## Proteins in spontaneously fermented chickpea protein isolate

A chickpea (Cicer arietinum) protein isolate was left to ferment spontaneously, so it was colonised only by microbes already present in the material, without any added starter culture. The sample was analysed whole, so both the remaining plant seed proteins and proteins from the native microbial community can be detected. Pulse protein isolates consist mostly of seed storage globulins: the 11S legumins and the 7S vicilins.

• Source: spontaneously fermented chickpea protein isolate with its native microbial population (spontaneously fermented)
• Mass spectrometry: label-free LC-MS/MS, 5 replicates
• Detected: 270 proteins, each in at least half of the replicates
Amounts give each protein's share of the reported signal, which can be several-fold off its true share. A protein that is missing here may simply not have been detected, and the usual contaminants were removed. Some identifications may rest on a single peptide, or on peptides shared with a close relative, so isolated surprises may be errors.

legumin J-like OS (LOC101501269): 180000 ppm; legumin A-like OS (LOC101489278): 160000 ppm; vicilin-like OS (LOC101515515): 120000 ppm; legumin-like OS (LEG): 110000 ppm; vicilin-like OS (LOC101510695): 63000 ppm; provicilin-like OS (LOC101510367): 61000 ppm; vicilin-like OS (LOC101505411): 31000 ppm; Legumin (leg3): 30000 ppm; albumin-2-like OS (LOC101512722): 30000 ppm.
sucrose-binding protein-like OS (LOC101499776): 27000 ppm; basic 7S globulin-like OS (LOC101504144): 23000 ppm; legumin J OS (LOC101489055): 17000 ppm; vicilin-like seed storage protein At2g18540 OS (LOC101506263): 13000 ppm; 17.1 kDa class II heat shock protein-like OS (LOC101504383): 11000 ppm; Vicilin (P13918) from Pisum sativum: 9900 ppm; P24 oleosin OS (LOC101509783): 8700 ppm; Lipoxygenase OS (LOC101491283): 8600 ppm; NADPH-dependent aldehyde reductase 1 chloroplastic-like OS (LOC101506833): 8400 ppm.
Lipoxygenase OS (LOC101491605): 5600 ppm; Provicilin OS (LOC101515194): 4800 ppm; NADPH-dependent aldehyde reductase 1 chloroplastic-like OS (LOC101505375): 4200 ppm; Protein disulfide-isomerase OS (LOC101512854): 4200 ppm; Peroxiredoxin OS (LOC101507526): 3900 ppm; Oleosin OS (LOC101488878): 3500 ppm; oil body-associated protein 2C OS (LOC101492455): 3200 ppm; vicilin-like seed storage protein At2g28490 OS (LOC101502994): 2900 ppm; P24 oleosin-like OS (LOC101492171): 2600 ppm.
seed biotin-containing protein SBP65 OS (LOC101504303): 1800 ppm; oil body-associated protein 1A OS (LOC101500351): 1600 ppm; alpha-dioxygenase 1 OS (LOC101490863): 1600 ppm; desiccation protectant protein Lea14 homolog OS (LOC101489566): 1400 ppm; Elongation factor 1-alpha OS (LOC101515489): 1400 ppm; oleosin 16.4 kDa-like OS (LOC101507806): 1300 ppm; peroxygenase isoform X1 OS (LOC101510360): 1300 ppm; Glyceraldehyde-3-phosphate dehydrogenase OS (GAPDH): 1300 ppm; Uncharacterized protein LOC101496790 (LOC101498067): 1200 ppm.
Alpha-1 4 glucan phosphorylase OS (LOC101506144): 1200 ppm; 11-beta-hydroxysteroid dehydrogenase 1B-like OS (LOC101506110): 1100 ppm; Glyceraldehyde-3-phosphate dehydrogenase OS (LOC101493264): 1100 ppm, found in 4 of 5; glutaredoxin OS (LOC101493651): 1100 ppm; Glyceraldehyde-3-phosphate dehydrogenase OS (LOC101491257): 970 ppm; Fructose-bisphosphate aldolase, cytoplasmic isozyme (ALDC): 770 ppm; 5-methyltetrahydropteroyltriglutamate--homocysteine S-methyltransferase OS (LOC101490782): 770 ppm; Lectin OS (CAL): 640 ppm; embryonic protein DC-8-like OS (LOC101509550): 580 ppm.
heat shock 70 kDa protein OS (LOC101492688): 530 ppm; UTP--glucose-1-phosphate uridylyltransferase OS (LOC101489484): 510 ppm; Phosphoglycerate kinase OS (LOC101506568): 500 ppm; ATP synthase subunit beta OS (LOC101500213): 480 ppm; Phosphopyruvate hydratase OS (LOC101497047): 480 ppm; 17.5 kDa class I heat shock protein-like OS (LOC101513658): 460 ppm; Ribonuclease OS (LOC101488993): 460 ppm; elongation factor 2-like OS (LOC101509758): 460 ppm; outer envelope pore protein 16 chloroplastic OS (LOC101508903): 450 ppm.
elongation factor 2 OS (LOC101493895): 440 ppm; ABA-responsive protein ABR18-like OS (LOC101511270): 430 ppm; Uncharacterized protein LOC101509438 (LOC101509438): 420 ppm; Annexin OS (LOC101515091): 420 ppm; Nucleoside diphosphate kinase OS (LOC101511116): 380 ppm; Glutaredoxin-dependent peroxiredoxin OS (LOC101503151): 360 ppm; Peptidyl-prolyl cis-trans isomerase OS (PPI): 360 ppm; Histone H4 OS (LOC101511772): 350 ppm; elongation factor 1-gamma OS (LOC101496237): 350 ppm.
triosephosphate isomerase cytosolic OS (LOC101508592): 340 ppm; Ferritin OS (FER2): 300 ppm; Histone H2A OS (LOC101514719): 270 ppm; heme-binding-like protein At3g10130 chloroplastic OS (LOC101489984): 270 ppm; probable bifunctional TENA-E protein OS (LOC101504954): 250 ppm; alcohol dehydrogenase 1 OS (LOC101488883): 230 ppm; 60S acidic ribosomal protein P0 OS (LOC101497480): 220 ppm; Peptidylprolyl isomerase OS (LOC101493980): 220 ppm; 60S acidic ribosomal protein P0 OS (LOC101504382): 220 ppm.
11-beta-hydroxysteroid dehydrogenase-like 5 OS (LOC101499223): 220 ppm; elongation factor 1-beta OS (LOC101493594): 200 ppm; 60S ribosomal protein L10 OS (LOC102580084) from Solanum tuberosum: 190 ppm; glycine-rich RNA-binding protein-like OS (LOC101506890): 180 ppm; SNF1-related protein kinase regulatory subunit gamma-like PV42a OS (LOC101511794): 180 ppm; probable aquaporin TIP-type alpha OS (LOC101500182): 170 ppm; quinone oxidoreductase PIG3-like OS (LOC101501521): 170 ppm; eukaryotic initiation factor 4A OS (IF4A): 160 ppm; 40S ribosomal protein S14 OS (LOC101489775): 160 ppm.
eukaryotic initiation factor 4A-10-like OS (LOC101490099): 150 ppm; outer plastidial membrane protein porin OS (LOC101492376): 150 ppm; Uncharacterized protein LOC101512941 (LOC101512941): 150 ppm; translationally-controlled tumor protein homolog OS (LOC101513092): 150 ppm; 60S ribosomal protein L12 OS (LOC101503513): 150 ppm; Glutathione peroxidase OS (LOC101488996): 150 ppm; 18.5 kDa class I heat shock protein-like OS (LOC101504192): 140 ppm, found in 3 of 5; 60S ribosomal protein L4 OS (LOC101510013): 140 ppm; ubiquitin 5 OS (UBQ5): 140 ppm.
Ferritin OS (FER3): 140 ppm; FAM10 family protein At4g22670 OS (LOC101503284): 140 ppm; 22.7 kDa class IV heat shock protein OS (LOC101497389): 140 ppm; Thioredoxin-dependent peroxiredoxin OS (LOC101510264): 130 ppm; Uncharacterized GPI-anchored protein At5g19250-like (LOC101506502): 120 ppm; Cold shock protein OS (LOC101490833): 120 ppm, found in 4 of 5; 40S ribosomal protein S9-2 OS (LOC101493843): 120 ppm; Proteasome subunit alpha type OS (LOC101497566): 120 ppm; 60S ribosomal protein L35 OS (LOC101498169): 120 ppm.
outer envelope pore protein 16-2 chloroplastic-like isoform X2 OS (LOC101490648): 120 ppm; Aminopeptidase OS (LOC101506534): 110 ppm; 14-3-3 (14-3-3): 110 ppm; mitochondrial outer membrane protein porin of 36 kDa OS (LOC101492070): 110 ppm, found in 4 of 5; 60S ribosomal protein L7-4-like isoform X1 OS (LOC101492023): 110 ppm; 60S ribosomal protein L7-2-like OS (LOC101491392): 110 ppm; probable 60S ribosomal protein L14 OS (LOC101502739): 100 ppm; 40S ribosomal protein S28 OS (LOC101500054): 98 ppm; 14-3-3-like protein A OS (LOC101503570): 97 ppm, found in 4 of 5.
18.5 kDa class I heat shock protein-like OS (LOC101515262): 96 ppm, found in 3 of 5; outer envelope pore protein 16-2 chloroplastic OS (LOC101515154): 92 ppm; late embryogenesis abundant protein D-34-like OS (LOC101515330): 92 ppm, found in 4 of 5; caffeoyl-CoA O-methyltransferase 5-like OS (LOC101500474): 92 ppm; GTP-binding nuclear protein Ran-A1 (RAN-A1) from Nicotiana tabacum: 90 ppm; Phosphoglucomutase (alpha-D-glucose-1 6-bisphosphate-dependent) OS (LOC101501824): 87 ppm; Guanosine nucleotide diphosphate dissociation inhibitor OS (gdi): 87 ppm, found in 4 of 5; 40S ribosomal protein S3-2-like OS (LOC101508129): 86 ppm; luminal-binding protein OS (LOC101513614): 85 ppm.
40S ribosomal protein S3-1-like OS (LOC101504926): 85 ppm; 60S ribosomal protein L13 OS (LOC101508670): 84 ppm; Uncharacterized protein LOC101503086 isoform X1 (LOC101503086): 83 ppm; heat shock 22 kDa protein mitochondrial isoform X2 OS (LOC101499292): 77 ppm; Alpha-1 4 glucan phosphorylase OS (LOC101510928): 77 ppm, found in 3 of 5; Calreticulin OS (LOC101511865): 76 ppm; probable aquaporin TIP-type alpha OS (LOC101513679): 72 ppm; thioredoxin H-type-like OS (LOC101489753): 71 ppm; heat shock protein HSP17.6-II-like OS (LOC101504707): 71 ppm.
ruBisCO large subunit-binding protein subunit beta chloroplastic OS (LOC101512130): 70 ppm; 40S ribosomal protein S16-like OS (LOC101508784): 70 ppm; GTP-binding protein SAR1A-like OS (LOC101507750): 70 ppm; thioredoxin H-type 1-like OS (LOC101500110): 68 ppm; 14-3-3-like protein A-like OS (1433): 68 ppm; elongation factor 1-delta 2-like OS (LOC101498149): 67 ppm; Annexin OS (LOC101505987): 67 ppm; aldose reductase OS (LOC101508626): 67 ppm; 40S ribosomal protein S4 OS (LOC101513447): 65 ppm.
40S ribosomal protein S4 OS (LOC101510766): 62 ppm; glutathione S-transferase L3-like OS (LOC101511327): 61 ppm; 50S ribosomal protein L23 chloroplastic OS (LOC101509208): 59 ppm; Argininosuccinate synthase OS (LOC101489509): 57 ppm; cytochrome P450 71A1-like OS (LOC101504821): 56 ppm, found in 3 of 5; Small ribosomal subunit protein eS1 (Q8GTE3): 55 ppm; Pyruvate kinase OS (LOC101498888): 55 ppm, found in 3 of 5; Proteasome subunit alpha type-7 (PAD1): 54 ppm; betaine aldehyde dehydrogenase 1 chloroplastic-like OS (LOC101507930): 53 ppm, found in 3 of 5.
Glucose-1-phosphate adenylyltransferase OS (LOC101493964): 52 ppm; GTP-binding protein SAR1A OS (LOC101493356): 52 ppm; Small COPII coat GTPase SAR1A (SAR1A) from Brassica campestris: 50 ppm; 60S ribosomal protein L27a-2 OS (LOC101509460): 50 ppm; 40S ribosomal protein S19-3 OS (LOC101510003): 50 ppm; Prohibitin OS (LOC101492879): 48 ppm; Protein disulfide-isomerase OS (LOC101508443): 46 ppm, found in 4 of 5; 18.2 kDa class I heat shock protein OS (LOC101505773): 43 ppm, found in 3 of 5; ruBisCO large subunit-binding protein subunit alpha chloroplastic OS (LOC101503231): 43 ppm, found in 4 of 5.
actin-101-like OS (LOC101501090): 42 ppm; glycine-rich RNA-binding protein-like OS (LOC101493850): 42 ppm; late embryogenesis abundant protein D-34-like OS (LOC101501996): 42 ppm, found in 3 of 5; glycine-rich RNA-binding protein OS (LOC101489434): 42 ppm, found in 4 of 5; glutathione S-transferase L3 OS (LOC101508840): 41 ppm; heat shock protein 83 OS (LOC101511551): 41 ppm, found in 4 of 5; Malate dehydrogenase OS (LOC101499744): 40 ppm; 60S ribosomal protein L34 OS (LOC101498567): 40 ppm; 60S ribosomal protein L6-2-like isoform X1 OS (LOC101493226): 39 ppm.
cell division cycle protein 48 homolog OS (LOC101502173): 39 ppm, found in 3 of 5; 17.4 kDa class III heat shock protein OS (LOC101511085): 39 ppm; 40S ribosomal protein S6 (Fragment) OS (O81925): 38 ppm; Eukaryotic translation initiation factor 5A OS (LOC101504499): 38 ppm; calnexin homolog OS (LOC101489968): 37 ppm; Uncharacterized protein LOC101500552 (LOC101500552): 36 ppm; 40S ribosomal protein S23 OS (LOC101490279): 36 ppm, found in 3 of 5; Phosphoglycerate kinase OS (LOC101506903): 36 ppm; ADP-ribosylation factor 1 OS (LOC101493582): 36 ppm.
LIM domain-containing protein A-like isoform X1 OS (LOC101511316): 35 ppm, found in 4 of 5; 60S ribosomal protein L11 OS (LOC101496233): 35 ppm; binding partner of ACD11 1-like OS (LOC101490879): 34 ppm; 40S ribosomal protein S15a-1 OS (LOC101494069): 34 ppm; luminal-binding protein OS (LOC101512653): 34 ppm; 40S ribosomal protein S20-2 OS (LOC101514953): 33 ppm; rab-type small GTP-binding protein OS (ELR19): 33 ppm; ras-related protein Rab7 OS (LOC101496247): 33 ppm; Cysteine proteinase inhibitor OS (LOC101497262): 33 ppm.
60S ribosomal protein L8-3-like OS (LOC101499762): 31 ppm; ADP-ribosylation factor OS (C5L36_0D05580) from Pichia kudriavzevii: 29 ppm; 40S ribosomal protein S24 OS (LOC101495311): 29 ppm, found in 4 of 5; Large ribosomal subunit protein eL24 (RPL24): 28 ppm, found in 4 of 5; alpha-xylosidase 1-like OS (LOC101494739): 28 ppm, found in 4 of 5; Small ribosomal subunit protein uS7 (RPS5): 27 ppm; Profilin OS (LOC101488330): 26 ppm; plastid-lipid-associated protein 6 chloroplastic OS (LOC101501587): 26 ppm, found in 4 of 5; 60S ribosomal protein L3-1 OS (LOC101490160): 25 ppm.
ADP-ribosylation factor (ARF) from Cryptococcus neoformans: 24 ppm; metal-nicotianamine transporter YSL3 OS (LOC101500238): 24 ppm, found in 3 of 5; Histone H2A OS (LOC101490207): 24 ppm; Dirigent protein OS (LOC101505183): 24 ppm, found in 4 of 5; Co-chaperone protein p23 (LOC101512168): 23 ppm, found in 4 of 5; Uncharacterized protein LOC101497922 (LOC101497922): 23 ppm; hsp70-Hsp90 organizing protein 3-like OS (LOC101494428): 22 ppm; 60S ribosomal protein L9 OS (LOC101492999): 22 ppm; Clathrin heavy chain OS (LOC101502662): 22 ppm, found in 4 of 5.
60S ribosomal protein L4-like OS (LOC101509298): 22 ppm; Tubulin alpha chain OS (LOC101494179): 21 ppm, found in 3 of 5; Tubulin alpha chain OS (LOC101502988): 21 ppm, found in 3 of 5; 60S ribosomal protein L21-1-like OS (LOC101492631): 21 ppm; NADPH-dependent aldehyde reductase 1 chloroplastic-like OS (LOC101505210): 19 ppm, found in 4 of 5; seipin-1 OS (LOC101508835): 19 ppm; chaperone protein ClpB1 OS (LOC101489671): 18 ppm; ADP-ribosylation factor (NliqN6_1489) from Naganishia liquefaciens: 18 ppm; 60S ribosomal protein L26-1 OS (LOC101502477): 17 ppm.
guanine nucleotide-binding protein subunit beta-like protein OS (LOC101505459): 16 ppm, found in 3 of 5; defensin-like protein 1 OS (LOC101509202): 16 ppm, found in 4 of 5; Ferritin OS (FER1): 15 ppm, found in 4 of 5; Glutaredoxin-dependent peroxiredoxin OS (LOC101493242): 15 ppm; Heat shock protein OS (SB100) from Glycine max: 14 ppm; Phosphoglucomutase (alpha-D-glucose-1 6-bisphosphate-dependent) OS (LOC101490273): 14 ppm, found in 4 of 5; Ribosomal protein OS (LOC101505264): 14 ppm; Adenosylhomocysteinase OS (ahc): 14 ppm, found in 3 of 5; Xylose isomerase OS (LOC101511586): 14 ppm.
60S ribosomal protein L36 OS (LOC101514831): 14 ppm; Aldehyde dehydrogenase OS (LOC101510937): 13 ppm, found in 4 of 5; Proteasome subunit alpha type OS (LOC101505383): 13 ppm, found in 4 of 5; probable protein phosphatase 2C 39 OS (LOC101497012): 13 ppm; Uncharacterized protein At1g32220, chloroplastic (LOC101491147): 13 ppm, found in 3 of 5; Sucrose-phosphate synthase OS (LOC101493995): 13 ppm, found in 3 of 5; Ribosomal protein OS (LOC101502356): 13 ppm; heat shock 70 kDa protein 8 OS (LOC101509245): 13 ppm, found in 3 of 5; cinnamoyl-CoA reductase 1-like OS (LOC101515390): 12 ppm.
ATP synthase subunit alpha, mitochondrial (atp-1) from Caenorhabditis elegans: 12 ppm, found in 4 of 5; Profilin-4 (PRF4) from Arabidopsis thaliana: 12 ppm, found in 3 of 5; 60S ribosomal protein L28-2-like OS (LOC101502905): 11 ppm, found in 4 of 5; probable ATP synthase 24 kDa subunit mitochondrial OS (LOC101513292): 11 ppm, found in 3 of 5; 40S ribosomal protein S8 OS (LOC101514314): 11 ppm; Aspartate--tRNA ligase OS (LOC101508623): 11 ppm, found in 3 of 5; probable mitochondrial-processing peptidase subunit beta mitochondrial OS (LOC101503701): 10 ppm, found in 4 of 5; Proteasome subunit beta OS (LOC101515773): 10 ppm; endoplasmin homolog isoform X1 OS (LOC101497414): 10 ppm.
late embryogenesis abundant protein D-34 isoform X1 OS (LOC101490476): 10 ppm, found in 3 of 5; 14-3-3-like protein OS (LOC101500449): 9.9 ppm, found in 4 of 5; 60S ribosomal protein L22-2 OS (LOC101491227): 9.9 ppm, found in 4 of 5; Universal stress protein PHOS32 (PHOS32) from Arabidopsis thaliana: 9.9 ppm, found in 3 of 5; Histone H2AX (HIS2A): 9.7 ppm, found in 4 of 5; UDP-arabinopyranose mutase OS (LOC101496708): 9.5 ppm, found in 3 of 5; UDP-glucuronate decarboxylase OS (LOC101512340): 9.5 ppm, found in 4 of 5; probable fructokinase-4 OS (LOC101507630): 9.5 ppm; ADP/ATP translocase OS (PSANT_01409) from Pseudozyma antarctica: 9.4 ppm.
Elongation factor Tu (tuf) from Bacillus thuringiensis: 9.4 ppm, found in 3 of 5; UDP-glucuronate decarboxylase OS (LOC101504621): 8.4 ppm, found in 3 of 5; 40S ribosomal protein S28-like OS (LOC101490631): 8.3 ppm, found in 4 of 5; 60S ribosomal protein L18 OS (RPL18): 8 ppm; ADP/ATP translocase OS (PANT_15c00091) from Pseudozyma antarctica: 7.5 ppm; Uncharacterized protein LOC101498091 (LOC101498091): 7.5 ppm, found in 3 of 5; 40S ribosomal protein S25 OS (LOC101502908): 7 ppm; Vacuolar proton pump subunit B OS (ZmVHA-B1) from Zostera marina: 7 ppm, found in 4 of 5; late embryogenesis abundant protein At3g53040-like OS (LOC101494467): 6.7 ppm, found in 4 of 5.
V-type proton ATPase subunit B OS (G7K_4932-t1) from Saitoella complicata: 6.5 ppm, found in 4 of 5; Vacuolar proton pump subunit B OS (PHSY_003938) from Pseudozyma hubeiensis: 5.7 ppm, found in 3 of 5; ras-related protein RHN1 isoform X1 OS (LOC101489102): 5.3 ppm; 60S ribosomal protein L6-3-like OS (LOC101515781): 5.2 ppm, found in 3 of 5; protein DJ-1 homolog B OS (LOC101502185): 5 ppm, found in 4 of 5; Glyceraldehyde-3-phosphate dehydrogenase (gap) from Mycobacterium tuberculosis: 5 ppm, found in 4 of 5; Vacuolar proton pump subunit B OS (A1Q2_05340) from Trichosporon asahii: 4.8 ppm, found in 3 of 5; heat shock cognate protein 80 OS (LOC101491735): 4.5 ppm, found in 3 of 5; Proteasome subunit beta OS (LOC101497423): 4.1 ppm.
40S ribosomal protein S30 OS (LOC101509022): 3.9 ppm, found in 4 of 5; Proteasome subunit alpha type OS (LOC101510859): 3.8 ppm, found in 3 of 5; eukaryotic peptide chain release factor GTP-binding subunit ERF3A isoform X1 OS (LOC101508052): 3.7 ppm, found in 4 of 5; eukaryotic peptide chain release factor GTP-binding subunit-like isoform X1 OS (LOC101511195): 3.7 ppm; actin-depolymerizing factor 2 OS (LOC101512978): 3.4 ppm, found in 4 of 5; Peptidylprolyl isomerase OS (LOC101514965): 3.1 ppm, found in 4 of 5; heat shock cognate protein 80 OS (LOC101515120): 2.4 ppm, found in 4 of 5; stromal 70 kDa heat shock-related protein chloroplastic OS (LOC101499290): 1.6 ppm, found in 4 of 5; 60S ribosomal protein L18 OS (LOC101488396): 0.48 ppm, found in 3 of 5.

Legumin- and vicilin-type storage globulins fill the top of the list, with an albumin-2-like protein, a sucrose-binding protein and a basic 7S globulin close behind. Seed oil-body proteins (oleosins, a steroleosin-like dehydrogenase and a peroxygenase) and lipoxygenases also show up, as expected for seed-derived material. Proteins assigned to microbes are few and rank low, such as a vacuolar proton pump subunit matched to a Pseudozyma-type yeast.